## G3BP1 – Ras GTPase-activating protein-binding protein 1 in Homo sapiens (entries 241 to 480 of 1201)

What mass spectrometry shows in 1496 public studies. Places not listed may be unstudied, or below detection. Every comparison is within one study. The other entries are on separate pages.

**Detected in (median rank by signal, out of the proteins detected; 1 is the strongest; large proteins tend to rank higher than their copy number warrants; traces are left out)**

endothelial colony forming cells; no. 510 of 8300 (1 study)
BE(2)-C cells; no. 420 of 5400 (2 studies, 340 to 490)
Hs 766T cells; no. 280 of 2400 (2 studies, 240 to 320)
MDA-MB-415 cells; no. 360 of 4000 (1 study)
jejunal enteroids; no. 460 of 6700 (1 study)
TIG-3 cells; no. 460 of 6700 (1 study)
Panc 10.05 cells; no. 420 of 5500 (1 study)
NCI-H929 cells; no. 520 of 8500 (1 study)
Mast97 cells; no. 530 of 8700 (1 study)
NB1 cells; no. 520 of 8300 (2 studies, 460 to 580)
skin organoid epidermis; no. 480 of 7100 (1 study)
iPSC-derived endothelial cells; no. 470 of 6700 (1 study)
Huh7 cells; no. 470 of 6500 (14 studies, middle half 330 to 600)
SK-N-BE(2) cells; no. 470 of 6600 (2 studies, 320 to 610)
MM.1S cells; no. 430 of 5600 (8 studies, middle half 370 to 520)
SK-N-SH cells (Homo sapiens with West Nile virus); no. 330 of 3200 (1 study)
MM6 cells; no. 450 of 5900 (1 study)
neural progenitor cells; no. 440 of 5700 (5 studies, 250 to 690)
MAST109 cells; no. 540 of 8700 (1 study)
HEK293T cells (Homo sapiens with Severe acute respiratory syndrome coronavirus 2); no. 420 of 5200 (1 study)
kidney tubular epithelial cells; no. 560 of 9200 (1 study)
WaGa cells (Homo sapiens with Merkel cell polyomavirus); no. 380 of 4200 (1 study)
urothelial cells; no. 510 of 7500 (1 study)
fibroblasts (Homo sapiens with Human betaherpesvirus 5); no. 490 of 6900 (1 study)
iPSC-derived midbrain progenitor cells; no. 480 of 6700 (1 study)
NCI-H1975 cells; no. 440 of 5500 (2 studies, 320 to 550)
PL-21 cells; no. 450 of 5700 (1 study)
LM3 cells; no. 430 of 5300 (1 study)
bronchial epithelial cells (Homo sapiens with Severe acute respiratory syndrome-related coronavirus); no. 440 of 5400 (1 study)
neurons; no. 450 of 5800 (1 study)
head and neck squamous cell carcinoma tumor; no. 570 of 9200 (1 study)
LX-2 cells; no. 510 of 7300 (2 studies, 450 to 560)
PC-3 cells; no. 430 of 5200 (9 studies, middle half 300 to 460)
T47D cells; no. 390 of 4300 (8 studies, middle half 290 to 640)
AsPC-1 cells; no. 380 of 4000 (3 studies, 360 to 470)
RPE1 cells; no. 330 of 3000 (5 studies, 220 to 510)
cancer-associated fibroblasts; no. 490 of 6700 (2 studies, 470 to 510)
urothelial tumor cells; no. 360 of 3700 (1 study)
ChiPS4 cells; no. 370 of 3900 (1 study)
MV4-11 cells; no. 480 of 6300 (6 studies, 240 to 760)
trophectoderm stem cells; no. 330 of 3000 (1 study)
urothelial tumoroids; no. 370 of 3800 (1 study)
NLF cells; no. 360 of 3600 (1 study)
organotypic epidermis; no. 500 of 6700 (1 study)
AC16 cells; no. 490 of 6500 (2 studies, 480 to 500)
Caco-2 cells (Homo sapiens with Severe acute respiratory syndrome coronavirus 2); no. 430 of 5100 (4 studies, 360 to 570)
brain microvascular endothelial cells; no. 420 of 4900 (5 studies, 210 to 450)
mesenchymal stem cells; no. 420 of 4800 (4 studies, 350 to 1200)
Ewing sarcoma xenograft tumors (Homo sapiens with Mus musculus); no. 460 of 5600 (1 study)
renal proximal tubular epithelial cells (Homo sapiens with BK polyomavirus); no. 530 of 7500 (1 study)
T2 cells; no. 420 of 4700 (1 study)
H441 cells; no. 530 of 7600 (3 studies, 340 to 860)
iPS cells; no. 360 of 3400 (5 studies, 320 to 510)
Huh7 xenograft tumor (Homo sapiens with Mus musculus); no. 410 of 4400 (1 study)
HFE cells; no. 250 of 1700 (1 study)
VCaP cells; no. 490 of 6300 (2 studies, 450 to 530)
Ishikawa cells; no. 450 of 5400 (2 studies, 420 to 480)
HepG2 cells; no. 480 of 6000 (20 studies, middle half 420 to 720)
IMR-32 cells; no. 350 of 3200 (1 study)
bronchial epithelial cells (Homo sapiens with Severe acute respiratory syndrome coronavirus 2); no. 450 of 5400 (1 study)
143B cells; no. 420 of 4500 (1 study)
SW48 cells; no. 360 of 3400 (1 study)
adipose-derived stem cells; no. 340 of 3100 (1 study)
NCI-H660 cells; no. 600 of 9500 (1 study)
keratinocytes; no. 400 of 4100 (6 studies, 230 to 890)
HEL92.1.7 cells; no. 480 of 5800 (1 study)
HFFF-TERT fibroblasts (Homo sapiens with human cytomegalovirus); no. 480 of 5800 (1 study)
A549 cells (Homo sapiens with Influenza A virus); no. 530 of 7100 (4 studies, 360 to 820)
stem cell-derived cerebral organoids; no. 470 of 5600 (1 study)
HGEK-16 gingival keratinocytes (Homo sapiens with Aggregatibacter aphrophilus); no. 360 of 3300 (1 study)
fibroblasts; no. 480 of 5700 (6 studies, 280 to 1400)
HaCaT cells (Homo sapiens with Human alphaherpesvirus 1); no. 480 of 5800 (1 study)
HFF-1 cells (Homo sapiens with Monkeypox virus); no. 350 of 3000 (1 study)
ABC-1 cells; no. 370 of 3300 (1 study)
BT12 cells; no. 310 of 2400 (1 study)
SK-N-SH cells (Homo sapiens with Japanese encephalitis virus); no. 360 of 3200 (1 study)
trophoblast stem cells; no. 460 of 5200 (2 studies, 330 to 590)
RPMI-8226 cells; no. 450 of 4900 (3 studies, 340 to 700)
ME-1 cells; no. 490 of 5800 (1 study)
renal proximal tubular epithelial cells; no. 560 of 7500 (1 study)
MOLM-13 cells; no. 490 of 5800 (3 studies, 320 to 530)
MO3.13 cells; no. 280 of 1800 (4 studies, 97 to 410)
KM12L4a cells; no. 480 of 5600 (1 study)
Mono-Mac-6 cells; no. 500 of 6000 (1 study)
AMO-1 cells; no. 410 of 3900 (2 studies, 350 to 470)
patient-derived tumoroids; no. 530 of 6600 (1 study)
HCC827 cells; no. 440 of 4500 (2 studies, 360 to 510)
SUIT-2 cells; no. 310 of 2300 (2 studies, 200 to 430)
HFE145 cells; no. 320 of 2400 (1 study)
lung adenocarcinoma cells; no. 560 of 7100 (2 studies, 280 to 830)
brainstem organoids; no. 360 of 3000 (1 study)
ovarian tumor; no. 560 of 7300 (3 studies, 360 to 700)
KG-1 cells; no. 510 of 6000 (1 study)
induced regulatory T cells; no. 390 of 3500 (1 study)
NALM-6 cells; no. 600 of 8100 (1 study)
U937 cells; no. 490 of 5400 (6 studies, 310 to 990)
HD-MB03 cells; no. 440 of 4300 (2 studies, 290 to 590)
BEAS-2B cells; no. 340 of 2500 (3 studies, 320 to 430)
HFFF-TERT fibroblasts (Homo sapiens with Human betaherpesvirus 5); no. 560 of 7000 (2 studies, 510 to 610)
cancer cell lines; no. 560 of 6900 (2 studies, 330 to 780)
HFFF-TERT fibroblasts (Homo sapiens with Vaccinia virus); no. 560 of 6900 (2 studies, 410 to 710)
A-498 cells; no. 490 of 5300 (2 studies, 290 to 700)
dermal lymphatic endothelial cells; no. 460 of 4600 (1 study)
limbal epithelial stem cells; no. 430 of 4100 (1 study)
PeTa cells; no. 410 of 3700 (1 study)
SUP-T1 cells; no. 360 of 2700 (2 studies, 320 to 390)
UPMD2 cells; no. 380 of 3200 (1 study)
NCI-H1568 cells; no. 580 of 7200 (1 study)
tumor pericytes; no. 520 of 5600 (1 study)
ML-2 cells; no. 520 of 5800 (1 study)
lung microvascular endothelial cells; no. 470 of 4600 (1 study)
T24 cells; no. 380 of 3000 (3 studies, 340 to 420)
CuFi-5 cells; no. 420 of 3700 (1 study)
MKN cells; no. 330 of 2200 (1 study)
RERF-LC-KJ cells; no. 400 of 3300 (1 study)
glioblastoma cells; no. 490 of 5000 (6 studies, 270 to 810)
luminal progenitor cells; no. 530 of 5800 (1 study)
meibomian gland carcinoma cells; no. 430 of 3800 (1 study)
MKL-1 cells (Homo sapiens with Merkel cell polyomavirus); no. 440 of 3900 (1 study)
K562 cells; no. 540 of 5900 (23 studies, middle half 400 to 710)
HFFF-TERT fibroblasts; no. 580 of 6900 (2 studies, 440 to 730)
NIH:OVCAR-3 cells; no. 500 of 4900 (1 study)
LN-229 cells; no. 310 of 2000 (2 studies, 200 to 420)
CD8+ CAR-T cells; no. 570 of 6400 (1 study)
fibroblasts (Homo sapiens with human cytomegalovirus); no. 580 of 6600 (1 study)
Caco-2 cells; no. 480 of 4500 (7 studies, 150 to 1900)
HL-60 cells; no. 480 of 4600 (6 studies, 160 to 680)
iPSC-derived podocytes; no. 420 of 3400 (1 study)
HGEK-16 gingival keratinocytes (Homo sapiens with Aggregatibacter actinomycetemcomitans); no. 410 of 3300 (1 study)
olfactory neuroepithelial cells; no. 390 of 2900 (1 study)
THP-1 cells (Homo sapiens with Mycobacterium marinum); no. 400 of 3100 (1 study)
KYSE-270 cells; no. 650 of 8300 (1 study)
A673 cells; no. 550 of 5900 (2 studies, 220 to 890)
Caki-2 cells; no. 410 of 3300 (1 study)
osteoblasts; no. 600 of 7100 (1 study)
HFF-1 cells; no. 490 of 4700 (4 studies, 290 to 860)
BT-474 cells; no. 550 of 5800 (4 studies, 410 to 1300)
NCI-H2030 cells; no. 540 of 5600 (2 studies, 340 to 750)
bronchial epithelial cells; no. 440 of 3700 (3 studies, 380 to 1700)
A549 cells (Homo sapiens with Simian adenovirus Y25 with Severe acute respiratory syndrome coronavirus 2); no. 580 of 6400 (1 study)
HaCaT cells; no. 350 of 2300 (10 studies, middle half 260 to 480)
NB4 cells; no. 510 of 4900 (2 studies, 480 to 540)
RCC4 cells; no. 580 of 6300 (1 study)
ventricular zone; no. 370 of 2600 (1 study)
786-O cells; no. 320 of 1900 (2 studies)
VM-Cub-1 cells; no. 360 of 2400 (1 study)
SK-N-SH cells; no. 420 of 3300 (1 study)
NCI-H23 cells; no. 540 of 5400 (2 studies, 300 to 780)
cultured breast cell line; no. 620 of 6900 (1 study)
OE19 cells; no. 430 of 3200 (1 study)
H460 cells; no. 520 of 4800 (2 studies, 310 to 730)
medulloblastoma; no. 660 of 7700 (2 studies, 520 to 800)
MCF7 cells; no. 490 of 4200 (37 studies, middle half 380 to 580)
WM239A cells; no. 640 of 7200 (1 study)
OVSAHO cells; no. 530 of 5000 (1 study)
Burkitt lymphoma tumor; no. 530 of 4900 (1 study)
HSMM-C3 cells; no. 490 of 4100 (1 study)
epithelial cells; no. 410 of 2900 (1 study)
A549-hACE2 cells (Homo sapiens with Severe acute respiratory syndrome coronavirus 2); no. 630 of 6700 (1 study)
C-33 A cells; no. 280 of 1400 (1 study)
NBL-S cells; no. 480 of 3900 (1 study)
NUGC cells; no. 360 of 2200 (1 study)
CaOV3 cells; no. 550 of 5000 (1 study)
pluripotent stem cell-derived neurons; no. 490 of 4100 (1 study)
A549-hACE2 cells; no. 640 of 6700 (1 study)
HMy2.C1R cells; no. 680 of 7700 (1 study)
dermal fibroblasts; no. 570 of 5300 (10 studies, middle half 460 to 700)
LNCaP cells; no. 550 of 5000 (8 studies, middle half 520 to 620)
CD4+ CAR-T cells; no. 560 of 5100 (1 study)
SH-SY5Y cells; no. 660 of 7100 (16 studies, middle half 380 to 740)
KGN cells; no. 500 of 4100 (3 studies, 450 to 570)
podocytes; no. 410 of 2700 (2 studies, 380 to 440)
enteroids; no. 630 of 6300 (1 study)
MRC-5 cells (Homo sapiens with Simian adenovirus Y25 with Severe acute respiratory syndrome coronavirus 2); no. 610 of 5900 (1 study)
SK-N-SH cells (Homo sapiens with Severe acute respiratory syndrome coronavirus 2); no. 540 of 4600 (1 study)
LNCaP-abl cells; no. 340 of 1900 (1 study)
bone marrow stromal stem cells; no. 480 of 3700 (1 study)
BT-20 cells; no. 620 of 6000 (2 studies, 300 to 930)
THP-1 cells; no. 530 of 4400 (19 studies, middle half 410 to 620)
lentoid bodies; no. 750 of 8700 (1 study)
diffuse intrinsic pontine glioma cells; no. 410 of 2600 (1 study)
SEM cells; no. 720 of 8100 (1 study)
BPH1 cells; no. 320 of 1600 (1 study)
induced hepatocytes; no. 620 of 5900 (1 study)
MCF10A cells; no. 470 of 3400 (11 studies, middle half 250 to 640)
HK-2 cells (Homo sapiens with Severe acute respiratory syndrome coronavirus 2); no. 530 of 4300 (1 study)
HEL cells; no. 600 of 5500 (1 study)
skin fibroblasts; no. 520 of 4100 (9 studies, middle half 370 to 680)
AGS cells; no. 590 of 5300 (3 studies, 360 to 750)
blastocyst; no. 620 of 5800 (1 study)
iPSC-derived cardiac cells; no. 680 of 6800 (1 study)
pericytes; no. 660 of 6500 (1 study)
T cells; no. 500 of 3700 (7 studies, 290 to 1000)
ovarian clear cell carcinoma cells; no. 640 of 6100 (1 study)
dental pulp stem cells; no. 540 of 4400 (1 study)
MUTZ-3 cells; no. 530 of 4200 (1 study)
GP2d cells; no. 650 of 6200 (1 study)
HFFF2 cells (Homo sapiens with Human betaherpesvirus 5); no. 680 of 6800 (1 study)
LNCaP AI cells; no. 680 of 6700 (1 study)
umbilical vein endothelial cells; no. 530 of 4100 (6 studies, 410 to 990)
Hs 578T cells; no. 630 of 5600 (2 studies, 340 to 910)
bone marrow reticulocytes; no. 350 of 1700 (1 study)
THP-1 macrophages (Homo sapiens with Vaccinia virus); no. 710 of 7200 (1 study)
TT cells; no. 760 of 8100 (1 study)
KCNR cells; no. 790 of 8700 (1 study)
SNU-387 cells; no. 670 of 6300 (2 studies, 500 to 840)
SET-2 cells; no. 650 of 5900 (1 study)
oral squamous cell carcinoma tissue; no. 350 of 1700 (1 study)
HFFF2 cells; no. 700 of 6700 (1 study)
leukemic stem/progenitor cells; no. 750 of 7800 (1 study)
CHLA-266 cells; no. 450 of 2700 (1 study)
SeAx cells; no. 510 of 3500 (1 study)
CD34+ hematopoietic stem/progenitor cells; no. 720 of 7000 (1 study)
QH cells; no. 520 of 3500 (1 study)
lymphoblastoid cells; no. 520 of 3600 (2 studies, 480 to 570)
colon goblet cells; no. 720 of 6800 (1 study)
HSC-6 cells; no. 500 of 3200 (1 study)
MDA-MB-231-LM2 cells; no. 660 of 5600 (1 study)
pancreatic duct-like organoids; no. 640 of 5200 (2 studies, 600 to 670)
SW480 and SW620 cells; no. 540 of 3700 (1 study)
myoblasts; no. 460 of 2700 (2 studies, 400 to 530)
KMS-34 cells; no. 610 of 4700 (1 study)
MCF7 and T47D cells; no. 770 of 7400 (1 study)
skin tumor; no. 720 of 6500 (1 study)
transplanted colon organoids; no. 620 of 4700 (1 study)
Capan-2 cells; no. 440 of 2400 (3 studies, 230 to 560)
Caki-1 cells; no. 420 of 2200 (3 studies, 220 to 440)
OV231 cells; no. 770 of 7200 (1 study)
KM12 cells; no. 670 of 5500 (2 studies, 210 to 1100)
K029A cells; no. 740 of 6600 (1 study)
mobilized peripheral blood CD34+ cells; no. 830 of 8300 (1 study)
medulloblastoma tumor; no. 830 of 8300 (1 study)
HPAF-II cells; no. 480 of 2700 (3 studies, 280 to 620)
OMM2.5 cells; no. 530 of 3400 (1 study)
CD4+ T cells; no. 660 of 5200 (4 studies, 530 to 960)
iPSC-derived neurons; no. 760 of 6800 (6 studies, 270 to 1700)
U251 cells; no. 680 of 5400 (3 studies, 390 to 1400)
HEK293T cells (Homo sapiens with Human immunodeficiency virus 1); no. 260 of 800 (1 study)
TEX cells; no. 760 of 6800 (1 study)
SCC-25 cells; no. 530 of 3300 (1 study)